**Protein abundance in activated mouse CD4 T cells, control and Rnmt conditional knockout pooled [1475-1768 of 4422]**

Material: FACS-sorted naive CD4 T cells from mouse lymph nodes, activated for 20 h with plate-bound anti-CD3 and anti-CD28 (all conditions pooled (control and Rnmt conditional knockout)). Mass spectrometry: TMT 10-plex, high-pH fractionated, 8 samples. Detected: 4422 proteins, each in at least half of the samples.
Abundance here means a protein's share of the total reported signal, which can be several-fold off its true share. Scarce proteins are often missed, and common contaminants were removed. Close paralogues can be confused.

Puf60 (Poly(U)-binding-splicing factor PUF60): 0.019%; Tnpo3 (Transportin-3): 0.019%; Ehd1 (EH domain-containing protein 1): 0.019%; Prdx4 (Peroxiredoxin-4): 0.019%; Nub1 (NEDD8 ultimate buster 1): 0.019%; Rrp36 (Ribosomal RNA processing protein 36 homolog): 0.019%; Elp2 (Elongator complex protein 2): 0.019%; Thap12 (52 kDa repressor of the inhibitor of the protein kinase): 0.019%; Acad8 (Isobutyryl-CoA dehydrogenase, mitochondrial): 0.019%; Dis3l (DIS3-like exonuclease 1): 0.019%; Pcif1 (mRNA (2'-O-methyladenosine-N(6)-)-methyltransferase): 0.019%; Flot1 (Flotillin-1): 0.019%; Ctcf (Transcriptional repressor CTCF): 0.019%; Stap1 (Signal-transducing adaptor protein 1): 0.019%; Gna13 (Guanine nucleotide-binding protein subunit alpha-13): 0.019%; Arfgef1 (Brefeldin A-inhibited guanine nucleotide-exchange protein 1): 0.019%; Carm1 (Histone-arginine methyltransferase CARM1): 0.019%.
Aarsd1 (Alanyl-tRNA editing protein Aarsd1): 0.019%; Pdia4 (Protein disulfide-isomerase A4): 0.019%; Ints4 (Integrator complex subunit 4): 0.019%; IntS13 (Integrator complex subunit 13): 0.019%; Myo18a (Unconventional myosin-XVIIIa): 0.019%; Aldh1b1 (Aldehyde dehydrogenase X, mitochondrial): 0.019%; Rrm2 (Ribonucleoside-diphosphate reductase subunit M2): 0.019%; Ube2o ((E3-independent) E2 ubiquitin-conjugating enzyme UBE2O): 0.019%; Dnajc17 (DnaJ homolog subfamily C member 17): 0.019%; Ppp6r3 (Serine/threonine-protein phosphatase 6 regulatory subunit 3): 0.019%; Fip1l1 (Pre-mRNA 3'-end-processing factor FIP1): 0.019%; Smc6 (Structural maintenance of chromosomes protein 6): 0.019%; Lgals9 (Galectin-9): 0.019%; Tmed5 (Transmembrane emp24 domain-containing protein 5): 0.019%; Eif2b5 (Translation initiation factor eIF2B subunit epsilon): 0.019%; Cdipt (CDP-diacylglycerol--inositol 3-phosphatidyltransferase): 0.019%; Eml2 (Echinoderm microtubule-associated protein-like 2): 0.019%.
Sbds (Ribosome maturation protein SBDS): 0.019%; Thoc5 (THO complex subunit 5 homolog): 0.019%; Dus3l (tRNA-dihydrouridine(47) synthase [NAD(P)(+)]-like): 0.019%; Dnaaf5 (Dynein axonemal assembly factor 5): 0.019%; Tbl1xr1 (F-box-like/WD repeat-containing protein TBL1XR1): 0.019%; Man2c1 (Alpha-mannosidase 2C1): 0.019%; Pwp1 (Periodic tryptophan protein 1 homolog): 0.019%; Pnpt1 (Polyribonucleotide nucleotidyltransferase 1, mitochondrial): 0.018%; Parp9 (Protein mono-ADP-ribosyltransferase PARP9): 0.018%; Smarcc1 (SWI/SNF complex subunit SMARCC1): 0.018%; Exosc9 (Exosome complex component RRP45): 0.018%; Dcps (m7GpppX diphosphatase): 0.018%; Pitpnm1 (Membrane-associated phosphatidylinositol transfer protein 1): 0.018%; Gbp2 (Guanylate-binding protein 2): 0.018%; Polr2h (DNA-directed RNA polymerases I, II, and III subunit RPABC3): 0.018%; Oxct1 (Succinyl-CoA:3-ketoacid coenzyme A transferase 1, mitochondrial): 0.018%; Hexim1 (Protein HEXIM1): 0.018%.
Ufl1 (E3 UFM1-protein ligase 1): 0.018%; Otulin (Ubiquitin thioesterase otulin): 0.018%; Mtarc2 (Mitochondrial amidoxime reducing component 2): 0.018%; Aprt (Adenine phosphoribosyltransferase): 0.018%; Rpia (Ribose-5-phosphate isomerase): 0.018%; Ddt (D-dopachrome decarboxylase): 0.018%; Chchd3 (MICOS complex subunit Mic19): 0.018%; Papola (Poly(A) polymerase alpha): 0.018%; Psmb2 (Proteasome subunit beta type-2): 0.018%; Vps33b (Vacuolar protein sorting-associated protein 33B): 0.018%; Eps15l1 (Epidermal growth factor receptor substrate 15-like 1): 0.018%; Fkbp1a (Peptidyl-prolyl cis-trans isomerase FKBP1A): 0.018%; Heatr3 (HEAT repeat-containing protein 3): 0.018%; Gabpa (GA-binding protein alpha chain): 0.018%; Zc3h14 (Zinc finger CCCH domain-containing protein 14): 0.018%; Blmh (Bleomycin hydrolase): 0.018%; Brcc3 (Lys-63-specific deubiquitinase BRCC36): 0.018%.
Vps26b (Vacuolar protein sorting-associated protein 26B): 0.018%; Ptges3 (Prostaglandin E synthase 3): 0.018%; Sf3a2 (Splicing factor 3A subunit 2): 0.018%; Atl3 (Atlastin-3): 0.018%; Ranbp9 (Ran-binding protein 9): 0.018%; Pgm3 (Phosphoacetylglucosamine mutase): 0.018%; Spout1 (28S rRNA (uridine-N(3))-methyltransferase): 0.018%; Impa1 (Inositol monophosphatase 1): 0.018%; Atg2b (Autophagy-related protein 2 homolog B): 0.018%; Tm9sf3 (Transmembrane 9 superfamily member 3): 0.018%; Uimc1 (BRCA1-A complex subunit RAP80): 0.018%; Golga3 (Golgin subfamily A member 3): 0.018%; Nol8 (Nucleolar protein 8): 0.018%; Ints3 (Integrator complex subunit 3): 0.018%; Tcf25 (Ribosome quality control complex subunit TCF25): 0.018%; Was (Actin nucleation-promoting factor WAS): 0.018%; Ythdf2 (YTH domain-containing family protein 2): 0.018%.
Ssr4 (Translocon-associated protein subunit delta): 0.018%; Srbd1 (S1 RNA-binding domain-containing protein 1): 0.018%; Fcf1 (rRNA-processing protein FCF1 homolog): 0.018%; Rab18 (Ras-related protein Rab-18): 0.018%; Virma (Protein virilizer homolog): 0.018%; Card11 (Caspase recruitment domain-containing protein 11): 0.018%; Creld2 (Protein disulfide isomerase Creld2): 0.018%; Lss (Lanosterol synthase): 0.018%; Ola1 (Obg-like ATPase 1): 0.018%; Smarcd1 (SWI/SNF-related matrix-associated actin-dependent regulator of chromatin subfamily D member 1): 0.018%; Kat8 (Histone acetyltransferase KAT8): 0.018%; Ubash3b (Ubiquitin-associated and SH3 domain-containing protein B): 0.018%; FAM120A (Constitutive coactivator of PPAR-gamma-like protein 1): 0.018%; Psma4 (Proteasome subunit alpha type-4): 0.018%; H1-2 (Histone H1.2): 0.018%; Scyl2 (SCY1-like protein 2): 0.018%; Ripor2 (Rho family-interacting cell polarization regulator 2): 0.018%.
Ythdc1 (YTH domain-containing protein 1): 0.018%; Fkbp8 (Peptidyl-prolyl cis-trans isomerase FKBP8): 0.018%; Adk (Adenosine kinase): 0.018%; Ints7 (Integrator complex subunit 7): 0.018%; Bicd2 (Protein bicaudal D homolog 2): 0.018%; Stx6 (Syntaxin-6): 0.018%; Vdac2 (Non-selective voltage-gated ion channel VDAC2): 0.018%; Gsr (Glutathione reductase, mitochondrial): 0.018%; Ergic3 (Endoplasmic reticulum-Golgi intermediate compartment protein 3): 0.018%; Clybl (Citramalyl-CoA lyase, mitochondrial): 0.018%; Vars2 (Valine--tRNA ligase, mitochondrial): 0.018%; Poldip2 (Polymerase delta-interacting protein 2): 0.018%; Zcchc7 (Zinc finger CCHC domain-containing protein 7): 0.018%; Cnp (2',3'-cyclic-nucleotide 3'-phosphodiesterase): 0.018%; Eif3j1/Eif3j2 (Eukaryotic translation initiation factor 3 subunit J-A): 0.018%; Stat4 (Signal transducer and activator of transcription 4): 0.017%; Fnbp4 (Formin-binding protein 4): 0.017%.
Trmt6 (tRNA (adenine(58)-N(1))-methyltransferase non-catalytic subunit TRM6): 0.017%; Phf10 (PHD finger protein 10): 0.017%; Ivns1abp (Influenza virus NS1A-binding protein homolog): 0.017%; Ppm1a (Protein phosphatase 1A): 0.017%; Kif16b (Kinesin-like protein KIF16B): 0.017%; Becn1 (Beclin-1): 0.017%; Osbpl8 (Oxysterol-binding protein-related protein 8): 0.017%; Stx8 (Syntaxin-8): 0.017%; Agps (Alkyldihydroxyacetonephosphate synthase, peroxisomal): 0.017%; Kri1 (Protein KRI1 homolog): 0.017%; Gaa (Lysosomal alpha-glucosidase): 0.017%; Ilkap (Integrin-linked kinase-associated serine/threonine phosphatase 2C): 0.017%; Prdx2 (Peroxiredoxin-2): 0.017%; Otub1 (Ubiquitin thioesterase OTUB1): 0.017%; Atp5f1c (ATP synthase F(1) complex subunit gamma, mitochondrial): 0.017%; Wars1 (Tryptophan--tRNA ligase, cytoplasmic): 0.017%; Utp15 (U3 small nucleolar RNA-associated protein 15 homolog): 0.017%.
Plrg1 (Pleiotropic regulator 1): 0.017%; Prmt7 (Protein arginine N-methyltransferase 7): 0.017%; Qtrt2 (Queuine tRNA-ribosyltransferase accessory subunit 2): 0.017%; Ddx31 (ATP-dependent DNA helicase DDX31): 0.017%; Nudt16 (U8 snoRNA-decapping enzyme): 0.017%; Prpf31 (U4/U6 small nuclear ribonucleoprotein Prp31): 0.017%; Abracl (Costars family protein ABRACL): 0.017%; Usp3 (Ubiquitin carboxyl-terminal hydrolase 3): 0.017%; Sarnp (SAP domain-containing ribonucleoprotein): 0.017%; Nemp1 (Nuclear envelope integral membrane protein 1): 0.017%; Kdm2a (Lysine-specific demethylase 2A): 0.017%; Mkln1 (Muskelin): 0.017%; Uba5 (Ubiquitin-like modifier-activating enzyme 5): 0.017%; Vps16 (Vacuolar protein sorting-associated protein 16 homolog): 0.017%; Tax1bp1 (Tax1-binding protein 1 homolog): 0.017%; Ppan (Suppressor of SWI4 1 homolog): 0.017%; Cope (Coatomer subunit epsilon): 0.017%.
Nudt3 (Diphosphoinositol polyphosphate phosphohydrolase 1): 0.017%; Emd (Emerin): 0.017%; Map2k2 (Dual specificity mitogen-activated protein kinase kinase 2): 0.017%; Naa35 (N-alpha-acetyltransferase 35, NatC auxiliary subunit): 0.017%; Abcd1 (ATP-binding cassette sub-family D member 1): 0.017%; Tmx3 (Protein disulfide-isomerase TMX3): 0.017%; Sec63 (Translocation protein SEC63 homolog): 0.017%; Zrsr2/Zrsr2-ps1 (U2 small nuclear ribonucleoprotein auxiliary factor 35 kDa subunit-related protein 2): 0.017%; Utp3 (Something about silencing protein 10): 0.017%; Acads (Short-chain specific acyl-CoA dehydrogenase, mitochondrial): 0.017%; Dtymk (Thymidylate kinase): 0.017%; Exoc7 (Exocyst complex component 7): 0.017%; Mrps27 (Small ribosomal subunit protein mS27): 0.017%; Kif21b (Kinesin-like protein KIF21B): 0.017%; Suox (Sulfite oxidase, mitochondrial): 0.017%; Snrpd1 (Small nuclear ribonucleoprotein Sm D1): 0.017%; Snrpb2 (U2 small nuclear ribonucleoprotein B''): 0.017%.
Eps15 (Epidermal growth factor receptor substrate 15): 0.017%; Adam17 (Disintegrin and metalloproteinase domain-containing protein 17): 0.017%; Strbp (Spermatid perinuclear RNA-binding protein): 0.017%; Parp14 (Protein mono-ADP-ribosyltransferase PARP14): 0.017%; Cdc34 (Ubiquitin-conjugating enzyme E2 R1): 0.017%; Casp3 (Caspase-3): 0.017%; Kpna3 (Importin subunit alpha-4): 0.017%; Ints5 (Integrator complex subunit 5): 0.017%; Smg6 (Telomerase-binding protein EST1A): 0.017%; Znf326 (DBIRD complex subunit ZNF326): 0.017%; Cpsf7 (Cleavage and polyadenylation specificity factor subunit 7): 0.017%; Stx11 (Syntaxin-11): 0.017%; Irf2bpl (Probable E3 ubiquitin-protein ligase IRF2BPL): 0.017%; Cops7a (COP9 signalosome complex subunit 7a): 0.017%; Prdx1 (Peroxiredoxin-1): 0.017%; Riok2 (Serine/threonine-protein kinase RIO2): 0.017%; Epb41 (Protein 4.1): 0.017%.
Zc3h11a (Zinc finger CCCH domain-containing protein 11A): 0.017%; Gnl1 (Guanine nucleotide-binding protein-like 1): 0.017%; Kcmf1 (E3 ubiquitin-protein ligase KCMF1): 0.017%; Scrn2 (Secernin-2): 0.017%; Htt (Huntingtin): 0.017%; Prkcb (Protein kinase C beta type): 0.017%; Ppp1cc (Serine/threonine-protein phosphatase PP1-gamma catalytic subunit): 0.017%; Wapl (Wings apart-like protein homolog): 0.017%; Rabgap1 (Rab GTPase-activating protein 1): 0.017%; Vps28 (Vacuolar protein sorting-associated protein 28 homolog): 0.017%; Cwc27 (Spliceosome-associated protein CWC27 homolog): 0.017%; Rsbn1 (Lysine-specific demethylase 9): 0.016%; Baz2a (Bromodomain adjacent to zinc finger domain protein 2A): 0.016%; Ubxn4 (UBX domain-containing protein 4): 0.016%; Cds2 (Phosphatidate cytidylyltransferase 2): 0.016%; Luc7l3 (Luc7-like protein 3): 0.016%; Bles03 (UPF0696 protein C11orf68 homolog): 0.016%.
Spag9 (C-Jun-amino-terminal kinase-interacting protein 4): 0.016%; Slc25a4 (ADP/ATP translocase 1): 0.016%; Lactb (Serine beta-lactamase-like protein LACTB, mitochondrial): 0.016%; Picalm (Phosphatidylinositol-binding clathrin assembly protein): 0.016%; Strn3 (Striatin-3): 0.016%; Pip4k2b (Phosphatidylinositol 5-phosphate 4-kinase type-2 beta): 0.016%; Ktn1 (Kinectin): 0.016%; Ankfy1 (Rabankyrin-5): 0.016%; Sap30bp (SAP30-binding protein): 0.016%; Sh3bgrl3 (SH3 domain-binding glutamic acid-rich-like protein 3): 0.016%; Rfc4 (Replication factor C subunit 4): 0.016%; Prkd2 (Serine/threonine-protein kinase D2): 0.016%; Vwa5a (von Willebrand factor A domain-containing protein 5A): 0.016%; Exosc7 (Exosome complex exonuclease RRP42): 0.016%; Cpt2 (Carnitine O-palmitoyltransferase 2, mitochondrial): 0.016%; Get3 (ATPase GET3): 0.016%; Galnt2 (Polypeptide N-acetylgalactosaminyltransferase 2): 0.016%.
Mfn2 (Mitofusin-2): 0.016%; Tut1 (Speckle targeted PIP5K1A-regulated poly(A) polymerase): 0.016%; Ddx55 (ATP-dependent RNA helicase DDX55): 0.016%; Cab39 (Calcium-binding protein 39): 0.016%; Mrpl28 (Large ribosomal subunit protein bL28m): 0.016%; Kat7 (Histone acetyltransferase KAT7): 0.016%; Prpsap2 (Phosphoribosyl pyrophosphate synthase-associated protein 2): 0.016%; Arap1 (Arf-GAP with Rho-GAP domain, ANK repeat and PH domain-containing protein 1): 0.016%; Edc3 (Enhancer of mRNA-decapping protein 3): 0.016%; Ppp2r1b (Serine/threonine-protein phosphatase 2A 65 kDa regulatory subunit A beta isoform): 0.016%; Cdk4 (Cyclin-dependent kinase 4): 0.016%; Ino80 (Chromatin-remodeling ATPase INO80): 0.016%; Fam50a (Protein FAM50A): 0.016%; Dera (Deoxyribose-phosphate aldolase): 0.016%; Mrps30 (Large ribosomal subunit protein mL65): 0.016%; Tomm40 (Mitochondrial import receptor subunit TOM40 homolog): 0.016%; Nbn (Nibrin): 0.016%.
Helb (DNA helicase B): 0.016%; Phf2 (Lysine-specific demethylase PHF2): 0.016%; Aldh16a1 (Aldehyde dehydrogenase family 16 member A1): 0.016%; Scamp3 (Secretory carrier-associated membrane protein 3): 0.016%; Thumpd3 (tRNA (guanine(6)-N(2))-methyltransferase THUMP3): 0.016%; Pwp2 (Periodic tryptophan protein 2 homolog): 0.016%; Uck2 (Uridine-cytidine kinase 2): 0.016%; Rap2c (Ras-related protein Rap-2c): 0.016%; Snx17 (Sorting nexin-17): 0.016%; Chd2 (Chromodomain-helicase-DNA-binding protein 2): 0.016%; Map4k1 (Mitogen-activated protein kinase kinase kinase kinase 1): 0.016%; Ptpa (Serine/threonine-protein phosphatase 2A activator): 0.016%; Isy1 (Pre-mRNA-splicing factor ISY1 homolog): 0.016%; Ublcp1 (Ubiquitin-like domain-containing CTD phosphatase 1): 0.016%; Ptpra (Receptor-type tyrosine-protein phosphatase alpha): 0.016%; Pik3r1 (Phosphatidylinositol 3-kinase regulatory subunit alpha): 0.016%; Nbeal2 (Neurobeachin-like protein 2): 0.016%.
Pelp1 (Proline-, glutamic acid- and leucine-rich protein 1): 0.016%; Vwa8 (von Willebrand factor A domain-containing protein 8): 0.016%; Ing5 (Inhibitor of growth protein 5): 0.016%; Rbm42 (RNA-binding protein 42): 0.016%; Fbxo22 (F-box only protein 22): 0.016%; Pycard (Apoptosis-associated speck-like protein containing a CARD): 0.016%; Ptgr3 (Prostaglandin reductase-3): 0.016%; Golga2 (Golgin subfamily A member 2): 0.016%; Rtcb (RNA-splicing ligase RtcB homolog): 0.016%; Trim33 (E3 ubiquitin-protein ligase TRIM33): 0.016%; Zbp1 (Z-DNA-binding protein 1): 0.016%; Stag2 (Cohesin subunit SA-2): 0.016%; Gramd4 (GRAM domain-containing protein 4): 0.016%; Smc5 (Structural maintenance of chromosomes protein 5): 0.016%; Pitpnb (Phosphatidylinositol transfer protein beta isoform): 0.016%; Ilk (Scaffold protein ILK): 0.016%; Tnfaip3 (Tumor necrosis factor alpha-induced protein 3): 0.016%.
C2cd5 (C2 domain-containing protein 5): 0.016%; Kat6a (Histone acetyltransferase KAT6A): 0.016%; Mrpl38 (Large ribosomal subunit protein mL38): 0.016%; Mettl16 (RNA N(6)-adenosine-methyltransferase METTL16): 0.016%; Riox1 (Ribosomal oxygenase 1): 0.016%; Bag5 (BAG family molecular chaperone regulator 5): 0.016%; Pithd1 (PITH domain-containing protein 1): 0.015%; Acbd3 (Golgi resident protein GCP60): 0.015%; Prp4k (Serine/threonine-protein kinase PRP4 homolog): 0.015%; Znf622 (Cytoplasmic 60S subunit biogenesis factor ZNF622): 0.015%; Sugt1 (Protein SGT1 homolog): 0.015%; Rnf31 (E3 ubiquitin-protein ligase RNF31): 0.015%; Lyar (Cell growth-regulating nucleolar protein): 0.015%; Ubxn6 (UBX domain-containing protein 6): 0.015%; Msto1 (Protein misato homolog 1): 0.015%; Mpst (3-mercaptopyruvate sulfurtransferase): 0.015%; Atp11c (Phospholipid-transporting ATPase 11C): 0.015%.
Aak1 (AP2-associated protein kinase 1): 0.015%; Man2b1 (Lysosomal alpha-mannosidase): 0.015%; Fdps (Farnesyl pyrophosphate synthase): 0.015%; Syngr2 (Synaptogyrin-2): 0.015%; Chmp2a (Charged multivesicular body protein 2a): 0.015%.